Dexamethasone plus spironolactone versus solvent in human MM1.S multiple myeloma cells

MM1.S myeloma cells were treated for 24 hours with 1 µM dexamethasone combined with 10 µM spironolactone, or with ethanol solvent, and whole-cell proteins were compared. Dexamethasone activates the glucocorticoid receptor. Spironolactone blocks the mineralocorticoid receptor, and the study reports that blocking it enhances glucocorticoid-induced killing of myeloma cells.

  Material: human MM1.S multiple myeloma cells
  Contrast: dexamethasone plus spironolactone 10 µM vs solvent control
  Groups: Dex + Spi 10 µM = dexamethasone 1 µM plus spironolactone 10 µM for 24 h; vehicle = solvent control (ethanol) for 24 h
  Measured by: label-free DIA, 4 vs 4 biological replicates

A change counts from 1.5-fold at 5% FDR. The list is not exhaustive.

Of 5393 proteins tested, 69 were higher and 195 lower in “Dex + Spi 10 µM” than in “vehicle”.

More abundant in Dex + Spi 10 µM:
  Stromal membrane-associated protein 2 (SMAP2); 3.6-fold, 4/4 agree
  Chloride intracellular channel protein 5 (CLIC5); 3.4-fold, 4/4 agree
  Peptidyl-prolyl cis-trans isomerase FKBP5 (FKBP5); 3.3-fold, 4/4 agree
  Prolyl 4-hydroxylase subunit alpha-1 (P4HA1); 2.8-fold, 4/4 agree
  Interferon-stimulated gene 20 kDa protein (ISG20); 2.8-fold, 4/4 agree
  Fatty acyl-CoA reductase 2 (FAR2); 2.7-fold, 4/4 agree
  NEDD4-binding protein 2-like 1 (N4BP2L1); 2.7-fold, 4/4 agree
  6-phosphofructo-2-kinase/fructose-2,6-bisphosphatase 2 (PFKFB2); 2.6-fold, 4/4 agree
  Coiled-coil domain-containing protein 71L (CCDC71L); 2.6-fold, 4/4 agree
  Histone H1.10 (H1-10); 2.5-fold, 4/4 agree
  Interleukin-6 receptor subunit beta (IL6ST); 2.4-fold, 4/4 agree
  Regulator of G-protein signaling 1 (RGS1); 2.4-fold, 4/4 agree
  Serine/threonine-protein kinase tousled-like 1 (TLK1); 2.3-fold, 4/4 agree
  Cytochrome c oxidase subunit 6A1, mitochondrial (COX6A1); 2.3-fold, 4/4 agree
  F-box/LRR-repeat protein 8 (FBXL8); 2.3-fold, 4/4 agree
  Sulfotransferase 1A3 (SULT1A3/SULT1A4); 2.2-fold, 4/4 agree
  Abasic site processing protein HMCES (HMCES); 2.2-fold, 4/4 agree
  Thioredoxin-interacting protein (TXNIP); 2.2-fold, 4/4 agree
  mRNA decay activator protein ZFP36L2 (ZFP36L2); 2.1-fold, 4/4 agree
  Rho guanine nucleotide exchange factor 28 (ARHGEF28); 2.1-fold, 4/4 agree
  Nuclear GTPase SLIP-GC (NUGGC); 2.1-fold, 4/4 agree
  2-methoxy-6-polyprenyl-1,4-benzoquinol methylase, mitochondrial (COQ5); 2-fold, 4/4 agree
  Tyrosine-protein kinase BTK (BTK); 1.9-fold, 4/4 agree
  Bcl-2-like protein 11 (BCL2L11); 1.9-fold, 4/4 agree
  Schlafen family member 5 (SLFN5); 1.9-fold, 4/4 agree
  Endoribonuclease ZC3H12A (ZC3H12A); 1.9-fold, 4/4 agree
  Lysosomal Pro-X carboxypeptidase (PRCP); 1.9-fold, 4/4 agree
  U8 snoRNA-decapping enzyme (NUDT16); 1.9-fold, 4/4 agree
  Sulfotransferase 1A1 (SULT1A1); 1.9-fold, 4/4 agree
  Rab11 family-interacting protein 4 (RAB11FIP4); 1.8-fold, 4/4 agree
  Ribonuclease T2 (RNASET2); 1.8-fold, 4/4 agree
  Fas apoptotic inhibitory molecule 1 (FAIM); 1.8-fold, 4/4 agree
  Programmed cell death protein 4 (PDCD4); 1.8-fold, 4/4 agree
  Hydroxymethylglutaryl-CoA lyase, mitochondrial (HMGCL); 1.8-fold, 4/4 agree
  Serine/threonine-protein kinase 38 (STK38); 1.8-fold, 4/4 agree
  Ras-related protein Rap-2c (RAP2C); 1.7-fold, 4/4 agree
  Periphilin-1 (PPHLN1); 1.7-fold, 4/4 agree
  Insulin receptor (INSR); 1.7-fold, 4/4 agree
  Large ribosomal subunit protein bL35m (MRPL35); 1.7-fold, 4/4 agree
  Zinc finger protein 652 (ZNF652); 1.7-fold, 4/4 agree
  Cyclin-dependent kinase inhibitor 1B (CDKN1B); 1.7-fold, 4/4 agree
  Liprin-beta-2 (PPFIBP2); 1.7-fold, 4/4 agree
  Eukaryotic translation initiation factor 4E-binding protein 1 (EIF4EBP1); 1.7-fold, 4/4 agree
  Headcase protein homolog (HECA); 1.7-fold, 4/4 agree
  Adenosine 5'-monophosphoramidase HINT2 (HINT2); 1.7-fold, 4/4 agree
  DNA dC->dU-editing enzyme APOBEC-3D (APOBEC3D); 1.7-fold, 4/4 agree
  Threonine--tRNA ligase 2, cytoplasmic (TARS3); 1.6-fold, 4/4 agree
  Methionine-R-sulfoxide reductase B2, mitochondrial (MSRB2); 1.6-fold, 4/4 agree
  Histone H2A type 2-B (H2AC21); 1.6-fold, 4/4 agree
  Histone H2B type 1-J (H2BC11/H2BC17/H2BC3/…); 1.6-fold, 4/4 agree
  AP-1 complex subunit gamma-like 2 (AP1G2); 1.6-fold, 4/4 agree
  NAD-dependent protein deacetylase sirtuin-3, mitochondrial (SIRT3); 1.6-fold, 4/4 agree
  Transforming protein RhoA (RHOA); 1.6-fold, 4/4 agree
  Signal transducer and activator of transcription 4 (STAT4); 1.6-fold, 4/4 agree
  ADP-ribosylation factor 6 (ARF6); 1.6-fold, 4/4 agree
  NEDD8 ultimate buster 1 (NUB1); 1.6-fold, 4/4 agree
  Carnitine O-acetyltransferase (CRAT); 1.6-fold, 4/4 agree
  Peroxisomal ATPase PEX6 (PEX6); 1.6-fold, 4/4 agree
  Calcium-independent phospholipase A2-gamma (PNPLA8); 1.6-fold, 4/4 agree
  Microtubule organization protein AKNA (AKNA); 1.6-fold, 4/4 agree
  Zinc finger protein 280C (ZNF280C); 1.5-fold, 3/3 agree
  Lysosomal acid glucosylceramidase (GBA1); 1.5-fold, 4/4 agree
  Neutrophil cytosol factor 4 (NCF4); 1.5-fold, 4/4 agree
  NADPH:adrenodoxin oxidoreductase, mitochondrial (FDXR); 1.5-fold, 4/4 agree
  DNA ligase 4 (LIG4); 1.5-fold, 4/4 agree
  5'-3' exonuclease PLD3 (PLD3); 1.5-fold, 4/4 agree
  Dehydrogenase/reductase SDR family member 1 (DHRS1); 1.5-fold, 4/4 agree
  Stromal interaction molecule 1 (STIM1); 1.5-fold, 4/4 agree
  Nucleoporin Nup43 (NUP43); 1.5-fold, 4/4 agree

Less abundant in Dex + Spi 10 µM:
  Denticleless protein homolog (DTL); 7-fold, 2/2 agree
  Coiled-coil-helix-coiled-coil-helix domain-containing protein 2 (CHCHD2); 4.4-fold, 4/4 agree
  Ribonucleoside-diphosphate reductase subunit M2 (RRM2); 4.1-fold, 4/4 agree
  Cobalamin trafficking protein CblD (MMADHC); 4-fold, 4/4 agree
  Tumor necrosis factor receptor superfamily member 17 (TNFRSF17); 3.9-fold, 4/4 agree
  Histone deacetylase 9 (HDAC9); 3.8-fold, 2/2 agree
  Immunoglobulin J chain (JCHAIN); 3.8-fold, 4/4 agree
  Ankyrin repeat domain-containing protein 39 (ANKRD39); 3.6-fold, 2/2 agree
  General transcription and DNA repair factor IIH helicase/translocase subunit XPB (ERCC3); 3.5-fold, 4/4 agree
  Hydroxymethylglutaryl-CoA synthase, cytoplasmic (HMGCS1); 3.5-fold, 4/4 agree
  Outer kinetochore KNL1 complex subunit KNL1 (KNL1); 3.3-fold, 3/3 agree
  Origin recognition complex subunit 6 (ORC6); 3.2-fold, 4/4 agree
  Golgi-resident adenosine 3',5'-bisphosphate 3'-phosphatase (BPNT2); 3.2-fold, 3/3 agree
  Class A basic helix-loop-helix protein 15 (BHLHA15); 3.1-fold, 4/4 agree
  Syndecan-1 (SDC1); 3.1-fold, 4/4 agree
  Separin (ESPL1); 3-fold, 2/2 agree
  Transcription factor E2-alpha (TCF3); 2.9-fold, 4/4 agree
  Transcription factor AP-4 (TFAP4); 2.9-fold, 4/4 agree
  Low-density lipoprotein receptor (LDLR); 2.7-fold, 4/4 agree
  Sodium-coupled neutral amino acid transporter 5 (SLC38A5); 2.6-fold, 4/4 agree
  Squalene synthase (FDFT1); 2.6-fold, 4/4 agree
  Glucocorticoid receptor (NR3C1); 2.6-fold, 4/4 agree
  BET1-like protein (BET1L); 2.5-fold, 4/4 agree
  SLAM family member 7 (SLAMF7); 2.5-fold, 4/4 agree
  F-box/LRR-repeat protein 15 (FBXL15); 2.5-fold, 4/4 agree
  Innate immunity activator protein (INAVA); 2.4-fold, 4/4 agree
  Ubiquitin-conjugating enzyme E2 T (UBE2T); 2.4-fold, 4/4 agree
  Protein ecdysoneless homolog (ECD); 2.4-fold, 4/4 agree
  Immunoglobulin lambda-like polypeptide 5 (IGLL5); 2.4-fold, 4/4 agree
  SOSS complex subunit C (INIP); 2.3-fold, 4/4 agree
  ICOS ligand (ICOSLG); 2.3-fold, 4/4 agree
  Lymphoid-specific helicase (HELLS); 2.3-fold, 4/4 agree
  Hexokinase-2 (HK2); 2.3-fold, 4/4 agree
  Reduced folate transporter (SLC19A1); 2.3-fold, 4/4 agree
  Zinc finger protein 330 (ZNF330); 2.3-fold, 4/4 agree
  La-related protein 4 (LARP4); 2.3-fold, 4/4 agree
  Leukocyte receptor cluster member 1 (LENG1); 2.3-fold, 4/4 agree
  SEC14-like protein 1 (SEC14L1); 2.3-fold, 4/4 agree
  C-C motif chemokine 3 (CCL3); 2.2-fold, 4/4 agree
  PCNA-associated factor (PCLAF); 2.2-fold, 4/4 agree
  Coiled-coil-helix-coiled-coil-helix domain-containing protein 7 (CHCHD7); 2.2-fold, 4/4 agree
  Cytochrome c oxidase assembly factor 4 homolog, mitochondrial (COA4); 2.2-fold, 3/3 agree
  Protein timeless homolog (TIMELESS); 2.2-fold, 4/4 agree
  Phosducin-like protein 3 (PDCL3); 2.2-fold, 4/4 agree
  Thymidylate synthase (TYMS); 2.1-fold, 4/4 agree
  Interferon regulatory factor 4 (IRF4); 2.1-fold, 4/4 agree
  E3 ubiquitin-protein ligase RNF168 (RNF168); 2.1-fold, 4/4 agree
  Serine/Arginine-related protein 53 (RSRC1); 2.1-fold, 4/4 agree
  Protein ARV1 (ARV1); 2-fold, 4/4 agree
  Ribonucleoside-diphosphate reductase large subunit (RRM1); 2-fold, 4/4 agree
  Histone RNA hairpin-binding protein (SLBP); 2-fold, 4/4 agree
  Small kinetochore-associated protein (KNSTRN); 2-fold, 4/4 agree
  Protein C10 (C12orf57); 2-fold, 4/4 agree
  NPC intracellular cholesterol transporter 2 (NPC2); 2-fold, 4/4 agree
  AN1-type zinc finger protein 5 (ZFAND5); 2-fold, 4/4 agree
  Ankyrin repeat domain-containing protein 12 (ANKRD12); 2-fold, 4/4 agree
  Serine protease FAM111B (FAM111B); 2-fold, 4/4 agree
  EF-hand calcium-binding domain-containing protein 4B (CRACR2A); 2-fold, 4/4 agree
  HLA class I histocompatibility antigen, alpha chain F (HLA-F); 2-fold, 4/4 agree
  SR-related and CTD-associated factor 8 (SCAF8); 2-fold, 4/4 agree
  MORF4 family-associated protein 1 (MRFAP1); 2-fold, 4/4 agree
  Cytochrome c oxidase copper chaperone (COX17); 2-fold, 4/4 agree
  T-cell receptor-associated transmembrane adapter 1 (TRAT1); 1.9-fold, 4/4 agree
  Centrosomal protein of 85 kDa (CEP85); 1.9-fold, 4/4 agree
  Neutral amino acid transporter A (SLC1A4); 1.9-fold, 4/4 agree
  Casein kinase I isoform epsilon (CSNK1E); 1.9-fold, 4/4 agree
  GrpE protein homolog 2, mitochondrial (GRPEL2); 1.9-fold, 4/4 agree
  Zinc finger protein 644 (ZNF644); 1.9-fold, 4/4 agree
  Kinesin-like protein KIF18B (KIF18B); 1.9-fold, 4/4 agree
  Uracil-DNA glycosylase (UNG); 1.9-fold, 4/4 agree
  Sequestosome-1 (SQSTM1); 1.9-fold, 4/4 agree
  Aryl hydrocarbon receptor nuclear translocator (ARNT); 1.9-fold, 4/4 agree
  Ankyrin repeat domain-containing protein SOWAHC (SOWAHC); 1.9-fold, 4/4 agree
  SAC3 domain-containing protein 1 (SAC3D1); 1.9-fold, 4/4 agree
  G protein-regulated inducer of neurite outgrowth 3 (GPRIN3); 1.9-fold, 4/4 agree
  Trans-Golgi network integral membrane protein 2 (TGOLN2); 1.8-fold, 4/4 agree
  Ribosome biogenesis protein NOP53 (NOP53); 1.8-fold, 4/4 agree
  Integral membrane protein 2C (ITM2C); 1.8-fold, 4/4 agree
  RAD51-associated protein 1 (RAD51AP1); 1.8-fold, 4/4 agree
  Adaptin ear-binding coat-associated protein 1 (NECAP1); 1.8-fold, 4/4 agree
  TP53-regulated inhibitor of apoptosis 1 (TRIAP1); 1.8-fold, 4/4 agree
  Centrosomal P4.1-associated protein (CPAP); 1.8-fold, 4/4 agree
  Cingulin (CGN); 1.8-fold, 4/4 agree
  Unconventional myosin-XIX (MYO19); 1.8-fold, 4/4 agree
  A-kinase anchor protein 1, mitochondrial (AKAP1); 1.8-fold, 4/4 agree
  HLA class II histocompatibility antigen, DR alpha chain (HLA-DRA); 1.8-fold, 4/4 agree
  Serine/threonine-protein kinase Chk1 (CHEK1); 1.8-fold, 4/4 agree
  Splicing factor YJU2 (YJU2); 1.8-fold, 4/4 agree
  Colorectal mutant cancer protein (MCC); 1.8-fold, 4/4 agree
  Ubiquitin-conjugating enzyme E2 S (UBE2S); 1.8-fold, 4/4 agree
  Protein LTV1 homolog (LTV1); 1.8-fold, 4/4 agree
  Telomere-associated protein RIF1 (RIF1); 1.8-fold, 4/4 agree
  Tyrosyl-DNA phosphodiesterase 2 (TDP2); 1.8-fold, 4/4 agree
  Zinc finger CCCH domain-containing protein 8 (ZC3H8); 1.8-fold, 4/4 agree
  Sperm-associated antigen 7 (SPAG7); 1.8-fold, 4/4 agree
  Adrenocortical dysplasia protein homolog (ACD); 1.8-fold, 4/4 agree
  Sorting nexin-11 (SNX11); 1.8-fold, 4/4 agree
  Fibronectin type III domain-containing protein 3B (FNDC3B); 1.8-fold, 4/4 agree
  B-cell CLL/lymphoma 7 protein family member B (BCL7B); 1.8-fold, 4/4 agree
  Interferon regulatory factor 2-binding protein 2 (IRF2BP2); 1.8-fold, 4/4 agree
  Chromodomain-helicase-DNA-binding protein 7 (CHD7); 1.7-fold, 4/4 agree
  E3 ubiquitin ligase TRAF3IP2 (TRAF3IP2); 1.7-fold, 3/3 agree
  Cysteine-rich PDZ-binding protein (CRIPT); 1.7-fold, 4/4 agree
  MAX gene-associated protein (MGA); 1.7-fold, 4/4 agree
  Podocalyxin (PODXL); 1.7-fold, 4/4 agree
  Up-regulator of cell proliferation (URGCP); 1.7-fold, 4/4 agree
  Male-enhanced antigen 1 (MEA1); 1.7-fold, 4/4 agree
  Myristoylated alanine-rich C-kinase substrate (MARCKS); 1.7-fold, 4/4 agree
  Serine/threonine-protein kinase RIO1 (RIOK1); 1.7-fold, 4/4 agree
  Protein ARK2N (ARK2N); 1.7-fold, 4/4 agree
  DNA polymerase epsilon subunit 4 (POLE4); 1.7-fold, 4/4 agree
  Kinesin-like protein KIF15 (KIF15); 1.7-fold, 4/4 agree
  Tyrosine-protein kinase ABL2 (ABL2); 1.7-fold, 4/4 agree
  Transferrin receptor protein 1 (TFRC); 1.7-fold, 4/4 agree
  B-cell linker protein (BLNK); 1.7-fold, 4/4 agree
  E3 ubiquitin-protein ligase RNF181 (RNF181); 1.7-fold, 4/4 agree
  Presenilin-2 (PSEN2); 1.7-fold, 4/4 agree
  Transforming acidic coiled-coil-containing protein 3 (TACC3); 1.7-fold, 4/4 agree
  Protein Wnt-5b (WNT5B); 1.7-fold, 4/4 agree
  Runt-related transcription factor 2 (RUNX2); 1.7-fold, 4/4 agree
  tRNA wybutosine-synthesizing protein 3 homolog (TYW3); 1.7-fold, 4/4 agree
  Glucocorticoid-induced transcript 1 protein (GLCCI1); 1.7-fold, 4/4 agree
  Oxysterol-binding protein-related protein 1 (OSBPL1A); 1.7-fold, 4/4 agree
  ATPase family AAA domain-containing protein 2 (ATAD2); 1.7-fold, 4/4 agree
  Adenylate kinase isoenzyme 6 (AK6); 1.7-fold, 4/4 agree
  EEF1A lysine methyltransferase 4 (EEF1AKMT4); 1.7-fold, 4/4 agree
  Fidgetin-like protein 1 (FIGNL1); 1.7-fold, 4/4 agree
  Ankyrin repeat and SOCS box protein 6 (ASB6); 1.7-fold, 4/4 agree
  Phosphatidylinositol 4-kinase type 2-beta (PI4K2B); 1.7-fold, 4/4 agree
  Amyloid-beta precursor protein (APP); 1.7-fold, 4/4 agree
  E3 ubiquitin-protein ligase UHRF1 (UHRF1); 1.7-fold, 4/4 agree
  Programmed cell death protein 2-like (PDCD2L); 1.7-fold, 4/4 agree
  CD59 glycoprotein (CD59); 1.7-fold, 4/4 agree
  Cell adhesion molecule 1 (CADM1); 1.7-fold, 4/4 agree
  FMR1-interacting protein NUFIP2 (NUFIP2); 1.6-fold, 4/4 agree
  MAPK regulated corepressor interacting protein 2 (MCRIP2); 1.6-fold, 4/4 agree
  CD44 antigen (CD44); 1.6-fold, 4/4 agree
  TSC22 domain family protein 2 (TSC22D2); 1.6-fold, 4/4 agree
  Carnosine N-methyltransferase (CARNMT1); 1.6-fold, 4/4 agree
  Microtubule cross-linking factor 1 (MTCL1); 1.6-fold, 4/4 agree
  Signal peptide peptidase-like 2B (SPPL2B); 1.6-fold, 4/4 agree
  Regulatory factor X-associated protein (RFXAP); 1.6-fold, 3/3 agree
  Mitochondrial import inner membrane translocase subunit Tim8 A (TIMM8A); 1.6-fold, 4/4 agree
  Protein Shroom3 (SHROOM3); 1.6-fold, 4/4 agree
  Centrosomal protein 43 (CEP43); 1.6-fold, 4/4 agree
  Mitochondrial intermembrane space import and assembly protein 40 (CHCHD4); 1.6-fold, 4/4 agree
  E3 ubiquitin-protein ligase TRIM11 (TRIM11); 1.6-fold, 4/4 agree
  Cytosolic Fe-S cluster assembly factor NUBP1 (NUBP1); 1.6-fold, 4/4 agree
  AN1-type zinc finger protein 6 (ZFAND6); 1.6-fold, 4/4 agree
  PIN2/TERF1-interacting telomerase inhibitor 1 (PINX1); 1.6-fold, 4/4 agree
  Very large A-kinase anchor protein (CRYBG3); 1.6-fold, 4/4 agree
  Dihydropyrimidine dehydrogenase [NADP(+)] (DPYD); 1.6-fold, 4/4 agree
  Anoctamin-10 (ANO10); 1.6-fold, 4/4 agree
  Neutral amino acid transporter B(0) (SLC1A5); 1.6-fold, 4/4 agree
  Growth arrest-specific protein 6 (GAS6); 1.6-fold, 4/4 agree
  G patch domain-containing protein 4 (GPATCH4); 1.6-fold, 4/4 agree
  Serine/threonine-protein kinase 3 (STK3); 1.6-fold, 4/4 agree
  Coiled-coil domain-containing protein 12 (CCDC12); 1.6-fold, 4/4 agree
  Thymidine kinase, cytosolic (TK1); 1.6-fold, 4/4 agree
  PR domain zinc finger protein 1 (PRDM1); 1.6-fold, 4/4 agree
  Eukaryotic translation initiation factor 1 (EIF1); 1.6-fold, 4/4 agree
  Uncharacterized protein KIAA0930 (KIAA0930); 1.6-fold, 4/4 agree
  Fatty acid synthase (FASN); 1.6-fold, 4/4 agree
  PHD finger protein 23 (PHF23); 1.6-fold, 4/4 agree
  Dual specificity protein phosphatase 22 (DUSP22); 1.6-fold, 4/4 agree
  Mitochondrial import inner membrane translocase subunit Tim13 (TIMM13); 1.6-fold, 4/4 agree
  Copper-transporting ATPase 1 (ATP7A); 1.6-fold, 4/4 agree
  Ribosome biogenesis protein SLX9 homolog (SLX9); 1.6-fold, 4/4 agree
  Tight junction protein 1 (TJP1); 1.5-fold, 4/4 agree
  Dystonin (DST); 1.5-fold, 4/4 agree
  Ashwin (C2orf49); 1.5-fold, 4/4 agree
  Charged multivesicular body protein 5 (CHMP5); 1.5-fold, 4/4 agree
  Receptor expression-enhancing protein 5 (REEP5); 1.5-fold, 4/4 agree
  Dual specificity protein kinase TTK (TTK); 1.5-fold, 4/4 agree
  PRKC apoptosis WT1 regulator protein (PAWR); 1.5-fold, 4/4 agree
  Protein Hook homolog 1 (HOOK1); 1.5-fold, 4/4 agree
  Threonylcarbamoyl-AMP synthase (YRDC); 1.5-fold, 4/4 agree
  Testis-expressed protein 264 (TEX264); 1.5-fold, 4/4 agree
  Aurora kinase A (AURKA); 1.5-fold, 4/4 agree
  Importin subunit alpha-5 (KPNA1); 1.5-fold, 4/4 agree
  Cell division cycle-associated protein 3 (CDCA3); 1.5-fold, 4/4 agree
  Cytochrome c oxidase subunit 6B1 (COX6B1); 1.5-fold, 4/4 agree
  Mitotic checkpoint serine/threonine-protein kinase BUB1 beta (BUB1B); 1.5-fold, 4/4 agree
  Caprin-1 (CAPRIN1); 1.5-fold, 4/4 agree
  Migration and invasion enhancer 1 (MIEN1); 1.5-fold, 4/4 agree
  Cytochrome c oxidase assembly factor 6 homolog (COA6); 1.5-fold, 4/4 agree
  Nuclear distribution protein nudE-like 1 (NDEL1/NDE1); 1.5-fold, 4/4 agree
  Lck-interacting transmembrane adapter 1 (LIME1); 1.5-fold, 4/4 agree
  Telomere length regulation protein TEL2 homolog (TELO2); 1.5-fold, 4/4 agree
  Alpha-endosulfine (ENSA); 1.5-fold, 4/4 agree
  Integrin beta-7 (ITGB7); 1.5-fold, 4/4 agree
  Transcription elongation factor A protein-like 4 (TCEAL4); 1.5-fold, 4/4 agree
  DnaJ homolog subfamily B member 12 (DNAJB12); 1.5-fold, 4/4 agree
  Heat shock protein beta-1 (HSPB1); 1.5-fold, 4/4 agree
  WW domain-binding protein 2 (WBP2); 1.5-fold, 4/4 agree

The glucocorticoid targets FKBP5, SMAP2 and TXNIP rise, as does the pro-apoptotic protein Bim (BCL2L11). Falling proteins include plasma-cell surface markers (TNFRSF17, SDC1/CD138, SLAMF7), the replication factors DTL and RRM2, and cholesterol-synthesis and uptake proteins (HMGCS1, FDFT1, LDLR). At this dose spironolactone also acts on other steroid receptors, so not every change need come from mineralocorticoid receptor blockade.